## ribH (6,7-dimethyl-8-ribityllumazine synthase) in Mycobacterium tuberculosis [P9WHE9]

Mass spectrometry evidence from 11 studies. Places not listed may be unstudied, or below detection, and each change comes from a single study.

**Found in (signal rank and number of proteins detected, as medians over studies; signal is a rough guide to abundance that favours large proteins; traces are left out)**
• cultured cells — no. 530 of 2100 (10 studies, middle half 400 to 900)

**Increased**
• acid stress pH 4.5 vs pH 6.5, in culture filtrate of Mycobacterium tuberculosis clinical isolate S169 cultures: 3× (n=3)

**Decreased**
• zinc-limited vs zinc-replete medium, in Mycobacterium tuberculosis H37Rv cultures in Sauton's medium: 3.4× (n=3)